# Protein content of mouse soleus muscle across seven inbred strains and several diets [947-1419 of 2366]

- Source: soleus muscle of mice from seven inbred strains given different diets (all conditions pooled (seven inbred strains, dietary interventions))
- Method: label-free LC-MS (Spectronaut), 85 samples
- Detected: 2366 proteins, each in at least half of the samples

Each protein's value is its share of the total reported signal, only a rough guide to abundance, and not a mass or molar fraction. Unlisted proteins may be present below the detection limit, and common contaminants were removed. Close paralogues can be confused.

947. Plbd2  23 ppm
948. Rps13  22 ppm
949. Dbnl  22 ppm
950. Drap1  22 ppm
951. Rsu1  22 ppm
952. Cygb  22 ppm
953. Cpped1  22 ppm
954. Itga7  22 ppm
955. Mcam  22 ppm
956. Mylk2  22 ppm
957. Entpd1  22 ppm
958. Reep5  22 ppm
959. Naxd  22 ppm
960. Capn3  22 ppm
961. Hprt1  22 ppm
962. Pcbp2  22 ppm
963. Rpl35  22 ppm
964. Gpd1l  22 ppm
965. Txndc5  22 ppm
966. Carhsp1  22 ppm
967. Arhgdib  21 ppm
968. Txndc12  21 ppm
969. Mpc2  21 ppm
970. Gdi1  21 ppm
971. Pura  21 ppm
972. Efhd2  21 ppm
973. Chp1  21 ppm
974. Psma7  21 ppm
975. Rpl7  21 ppm
976. Sars1  21 ppm
977. Ppp1ca/Ppp1cb/Ppp1cc  21 ppm
978. Actr3  21 ppm
979. Scarb2  21 ppm
980. Cyrib  21 ppm
981. Rpl4  21 ppm
982. Abhd14b  21 ppm
983. Ppp1r3a  21 ppm
984. Clint1  21 ppm
985. Dusp3  21 ppm
986. Capza1  20 ppm
987. Hdgfl3  20 ppm
988. Timm9  20 ppm
989. Cdc26  20 ppm
990. Fbp2  20 ppm
991. Hp  20 ppm
992. Sspn  20 ppm
993. Tmem65  20 ppm
994. Snx12  20 ppm
995. Akt1s1  20 ppm
996. Snx2  20 ppm
997. Akr7a2  20 ppm
998. Tppp  20 ppm
999. Sgcb  20 ppm
1000. Ola1  20 ppm
1001. Atp1b3  20 ppm
1002. Rpl7a  20 ppm
1003. Art3  20 ppm
1004. Ufc1  20 ppm
1005. Gnb1  20 ppm
1006. Acy1  20 ppm
1007. Gfer  20 ppm
1008. Iars2  20 ppm
1009. Tbc1d8b  19 ppm
1010. Lmod2  19 ppm
1011. Rab14  19 ppm
1012. Ighm  19 ppm
1013. Hnrnph1/Hnrnph2  19 ppm
1014. Hspg2  19 ppm
1015. Rmdn1  19 ppm
1016. Eno2  19 ppm
1017. Crkl  19 ppm
1018. Akr1b8  19 ppm
1019. Ptrhd1  19 ppm
1020. Rtn3  19 ppm
1021. Cab39  19 ppm
1022. Mup3  19 ppm
1023. Grpel1  19 ppm
1024. Hmgb3  19 ppm
1025. Arl8a/Arl8b  19 ppm
1026. Trap1  19 ppm
1027. Itpa  19 ppm
1028. Fgf1  19 ppm
1029. Me1  19 ppm
1030. Gadd45gip1  19 ppm
1031. Hypk  19 ppm
1032. Lrpap1  19 ppm
1033. Perm1  19 ppm
1034. Ambp  19 ppm
1035. Rpl17  19 ppm
1036. Sod3  19 ppm
1037. Rab1b  19 ppm
1038. Pls3  19 ppm
1039. Sdr39u1  19 ppm
1040. P03987 Ig gamma-3 chain C region  19 ppm
1041. Itih3  19 ppm
1042. Epb41l2  19 ppm
1043. Map7d1  18 ppm
1044. Phb2  18 ppm
1045. Txnrd1  18 ppm
1046. Coq7  18 ppm
1047. Mrc1  18 ppm
1048. Myom1  18 ppm
1049. Nudt7  18 ppm
1050. Stmn1  18 ppm
1051. Psma3  18 ppm
1052. Eif4ebp1  18 ppm
1053. Ecm1  18 ppm
1054. Gng12  18 ppm
1055. Rpl8  18 ppm
1056. Mix23  18 ppm
1057. Sf1  18 ppm
1058. Cfi  18 ppm
1059. Rbp1  18 ppm
1060. Carnmt1  18 ppm
1061. Vps35  18 ppm
1062. Mgll  18 ppm
1063. Rab2a  18 ppm
1064. Szrd1  18 ppm
1065. Mecp2  18 ppm
1066. Mmut  18 ppm
1067. Erp44  18 ppm
1068. Mup2  18 ppm
1069. Cbr2  18 ppm
1070. Rps16  18 ppm
1071. Psmb2  18 ppm
1072. Hspb3  18 ppm
1073. Sgcd  18 ppm
1074. Apoc2  18 ppm
1075. Psmd4  18 ppm
1076. H2-Q10  18 ppm
1077. Eea1  18 ppm
1078. Aldh1a1  18 ppm
1079. Eci2  18 ppm
1080. Lama2  18 ppm
1081. Mpc1  18 ppm
1082. Fcgrt  18 ppm
1083. Myo1c  18 ppm
1084. Rps4x  17 ppm
1085. Fn1  17 ppm
1086. Cox6a1  17 ppm
1087. Dnm1l  17 ppm
1088. Suox  17 ppm
1089. Cfb  17 ppm
1090. Nnt  17 ppm
1091. Dhrs11  17 ppm
1092. Bphl  17 ppm
1093. Ppp3cb/Ppp3ca  17 ppm
1094. Septin2  17 ppm
1095. Lamp1  17 ppm
1096. Agt  17 ppm
1097. Pym1  17 ppm
1098. Lactb2  17 ppm
1099. Anxa11  17 ppm
1100. Get3  17 ppm
1101. Ppid  17 ppm
1102. Q9CRC3 UPF0235 protein C15orf40 homolog  17 ppm
1103. Pmm2  17 ppm
1104. Gmpr  17 ppm
1105. Wars1  17 ppm
1106. Cd151  17 ppm
1107. Sorbs1  17 ppm
1108. Mgst1  17 ppm
1109. Cpq  17 ppm
1110. Prr33  17 ppm
1111. Thop1  17 ppm
1112. Ube2d2b  17 ppm
1113. Rbbp4/Rbbp7  17 ppm
1114. Ndufs7  17 ppm
1115. Psmd8  17 ppm
1116. Kyat1  17 ppm
1117. Anxa7  17 ppm
1118. Tnks1bp1  17 ppm
1119. Caprin1  17 ppm
1120. Prorsd1  17 ppm
1121. Ubqln4  17 ppm
1122. Pdcd6ip  17 ppm
1123. Selenop  16 ppm
1124. Pex14  16 ppm
1125. Sypl2  16 ppm
1126. Col14a1  16 ppm
1127. Prkar1a  16 ppm
1128. Usp14  16 ppm
1129. Napg  16 ppm
1130. Acad8  16 ppm
1131. Hspa4  16 ppm
1132. Cpn2  16 ppm
1133. Lamtor1  16 ppm
1134. Tnnt2  16 ppm
1135. Emilin1  16 ppm
1136. Ganab  16 ppm
1137. Pyurf  16 ppm
1138. Lsmem1  16 ppm
1139. Eif4a1  16 ppm
1140. Xpnpep1  16 ppm
1141. Dhrs4  16 ppm
1142. Rab18  16 ppm
1143. Serping1  16 ppm
1144. Stx8  16 ppm
1145. Npepl1  16 ppm
1146. Apip  16 ppm
1147. Scrn2  16 ppm
1148. Ptgr3  16 ppm
1149. Myoc  16 ppm
1150. Ociad1  16 ppm
1151. Mypn  16 ppm
1152. Blvra  16 ppm
1153. Ppm1a  16 ppm
1154. Rpl10a  16 ppm
1155. Iscu  16 ppm
1156. Cacng1  16 ppm
1157. S100a9  16 ppm
1158. Steap3  16 ppm
1159. Pdk4  16 ppm
1160. Immt  16 ppm
1161. Gars1  16 ppm
1162. Lmnb2  16 ppm
1163. Ctsz  16 ppm
1164. Dnm3  16 ppm
1165. Cse1l  16 ppm
1166. Rpl27  16 ppm
1167. Vdac2  16 ppm
1168. Svil  16 ppm
1169. Cd200  16 ppm
1170. Dynll2  16 ppm
1171. Spag7  16 ppm
1172. Sdhc  16 ppm
1173. Lgalsl  16 ppm
1174. Ighg2b  15 ppm
1175. Rps7  15 ppm
1176. H1-1  15 ppm
1177. Clic4  15 ppm
1178. Rpl13  15 ppm
1179. Rrbp1  15 ppm
1180. Q91V76 Ester hydrolase C11orf54 homolog  15 ppm
1181. Nudt16  15 ppm
1182. Actr2  15 ppm
1183. Cd300lg  15 ppm
1184. Acot7  15 ppm
1185. Plp1  15 ppm
1186. Mapk1  15 ppm
1187. Mrrf  15 ppm
1188. Pc  15 ppm
1189. Clybl  15 ppm
1190. Cadm3  15 ppm
1191. Ubap2  15 ppm
1192. Trappc3  15 ppm
1193. Ap2m1  15 ppm
1194. Aco1  15 ppm
1195. Add1  15 ppm
1196. Ddx39b  15 ppm
1197. Msra  15 ppm
1198. Jchain  15 ppm
1199. Rras  15 ppm
1200. Lsm8  15 ppm
1201. Fbln5  15 ppm
1202. Kctd12  15 ppm
1203. Strap  15 ppm
1204. Stim1  15 ppm
1205. Nt5c  15 ppm
1206. Ubqln2  15 ppm
1207. H2-D1  15 ppm
1208. Wasf2  15 ppm
1209. Itih2  15 ppm
1210. Coa6  15 ppm
1211. Rida  15 ppm
1212. Nans  15 ppm
1213. Timm44  15 ppm
1214. Nqo1  15 ppm
1215. Acad10  15 ppm
1216. Rpl26  14 ppm
1217. Sypl1  14 ppm
1218. Ahsa1  14 ppm
1219. Jph2  14 ppm
1220. Eif4ebp2  14 ppm
1221. Gnb2  14 ppm
1222. Atp6v1e1  14 ppm
1223. Mycbp  14 ppm
1224. Pdia4  14 ppm
1225. Mrpl17  14 ppm
1226. Mri1  14 ppm
1227. Arl3  14 ppm
1228. Rps5  14 ppm
1229. Lamb1  14 ppm
1230. Slc16a1  14 ppm
1231. Hbb-y  14 ppm
1232. Ide  14 ppm
1233. Serpina3n  14 ppm
1234. Ddx3x  14 ppm
1235. Pfdn5  14 ppm
1236. Tmed10  14 ppm
1237. Tubb3  14 ppm
1238. Alpl  14 ppm
1239. Pcnp  14 ppm
1240. Tsn  14 ppm
1241. Psma4  14 ppm
1242. Hk2  14 ppm
1243. Ddb1  14 ppm
1244. Samhd1  14 ppm
1245. Rnpep  14 ppm
1246. Abhd11  14 ppm
1247. Lonp1  14 ppm
1248. Arpc2  14 ppm
1249. Nedd4  14 ppm
1250. Endog  14 ppm
1251. Phgdh  13 ppm
1252. CEFIP  13 ppm
1253. Limch1  13 ppm
1254. Gatc  13 ppm
1255. Cryz  13 ppm
1256. Rps2  13 ppm
1257. Rplp0  13 ppm
1258. Akap1  13 ppm
1259. Tigar  13 ppm
1260. Ube2m  13 ppm
1261. Sgta  13 ppm
1262. Ccdc43  13 ppm
1263. Ltbp4  13 ppm
1264. Psmc1  13 ppm
1265. Asah1  13 ppm
1266. Erp29  13 ppm
1267. Ppic  13 ppm
1268. Rcn1  13 ppm
1269. Uap1l1  13 ppm
1270. Cbr4  13 ppm
1271. Grb2  13 ppm
1272. Naalad2  13 ppm
1273. Akr1b7  13 ppm
1274. Rdx  13 ppm
1275. Gart  13 ppm
1276. Smtnl2  13 ppm
1277. Rnf114  13 ppm
1278. Psmc4  13 ppm
1279. Pnp  13 ppm
1280. Crk  13 ppm
1281. Lrp1  13 ppm
1282. Serpind1  13 ppm
1283. Fbln1  13 ppm
1284. Ubl4a  13 ppm
1285. Kyat3  13 ppm
1286. Gmfb  13 ppm
1287. Ttc1  13 ppm
1288. Prkar2a  13 ppm
1289. Mrps31  13 ppm
1290. Mylk  13 ppm
1291. Thtpa  13 ppm
1292. Otud6b  13 ppm
1293. Slc1a5  13 ppm
1294. Tst  13 ppm
1295. Snapin  13 ppm
1296. Acss1  13 ppm
1297. Hnrnpm  13 ppm
1298. Rack1  13 ppm
1299. Gpihbp1  13 ppm
1300. Pcca  13 ppm
1301. Ostf1  12 ppm
1302. Cd93  12 ppm
1303. Gorasp2  12 ppm
1304. Abracl  12 ppm
1305. Atp6v1a  12 ppm
1306. Pepd  12 ppm
1307. Pccb  12 ppm
1308. Shisa4  12 ppm
1309. Cd99l2  12 ppm
1310. Myh7b  12 ppm
1311. Aars1  12 ppm
1312. G3bp1  12 ppm
1313. Hnrnpc  12 ppm
1314. Rgcc  12 ppm
1315. Rwdd1  12 ppm
1316. Bst2  12 ppm
1317. Ampd1  12 ppm
1318. Isoc1  12 ppm
1319. Sri  12 ppm
1320. Cst3  12 ppm
1321. Gstk1  12 ppm
1322. Cfh  12 ppm
1323. Srsf7  12 ppm
1324. Kpna3  12 ppm
1325. Vamp8  12 ppm
1326. Psmb4  12 ppm
1327. Ddost  12 ppm
1328. Ndufb9  12 ppm
1329. Dnajb4  12 ppm
1330. Hmgn5  12 ppm
1331. Cct7  12 ppm
1332. Snrnp70  12 ppm
1333. Hsdl2  12 ppm
1334. Impa2  12 ppm
1335. Plaat3  12 ppm
1336. Vps26a  12 ppm
1337. Lgals3  12 ppm
1338. Mff  12 ppm
1339. Itga6  12 ppm
1340. Septin7  12 ppm
1341. Prune1  12 ppm
1342. Hsd17b8  12 ppm
1343. Snta1  12 ppm
1344. Tacc2  12 ppm
1345. Prxl2a  12 ppm
1346. Gnas  12 ppm
1347. Rab5c  12 ppm
1348. Kpnb1  12 ppm
1349. Cct3  12 ppm
1350. Lemd2  11 ppm
1351. Eif4g1  11 ppm
1352. Nudc  11 ppm
1353. Map2k1  11 ppm
1354. Lipe  11 ppm
1355. Sdhaf2  11 ppm
1356. Trim28  11 ppm
1357. Lsm4  11 ppm
1358. Capn1  11 ppm
1359. Hnrnpf  11 ppm
1360. Dab2  11 ppm
1361. Psma6  11 ppm
1362. Padi2  11 ppm
1363. Pxn  11 ppm
1364. Rbmxl1/Rbmx  11 ppm
1365. Eif6  11 ppm
1366. Pabpn1  11 ppm
1367. Bax  11 ppm
1368. Iqgap1  11 ppm
1369. Add3  11 ppm
1370. Yap1  11 ppm
1371. Dctpp1  11 ppm
1372. Mrpl43  11 ppm
1373. Aifm1  11 ppm
1374. Esyt1  11 ppm
1375. Tor1aip1  11 ppm
1376. Cnn3  11 ppm
1377. Dnaja4  11 ppm
1378. Pex39  11 ppm
1379. Ciapin1  11 ppm
1380. Zbtb8os  11 ppm
1381. Cr1l  11 ppm
1382. Sfpq  11 ppm
1383. Lama4  11 ppm
1384. Lta4h  11 ppm
1385. Cacnb1  11 ppm
1386. Vbp1  11 ppm
1387. Ddah1  11 ppm
1388. Enpp4  11 ppm
1389. Trip10  11 ppm
1390. Bcap31  11 ppm
1391. Thbd  11 ppm
1392. Znf207  11 ppm
1393. Eif2s2  11 ppm
1394. Gna13  11 ppm
1395. Prnp  11 ppm
1396. Acox1  11 ppm
1397. Acat2  11 ppm
1398. Cand1  11 ppm
1399. Slc2a1  11 ppm
1400. Ckmt1  11 ppm
1401. Rab1a  11 ppm
1402. Hsd17b4  11 ppm
1403. Bzw2  11 ppm
1404. Ptpn11  11 ppm
1405. Nars1  11 ppm
1406. Fcgr2  10 ppm
1407. Cdkn1b  10 ppm
1408. Cct2  10 ppm
1409. Fis1  10 ppm
1410. Serpinb1b/Serpinb1a  10 ppm
1411. Lypla2  10 ppm
1412. Eml2  10 ppm
1413. Gys1  10 ppm
1414. Tmod3  10 ppm
1415. Dnaja2  10 ppm
1416. Dpp3  10 ppm
1417. Pter  10 ppm
1418. Chchd4  10 ppm
1419. Hddc2  10 ppm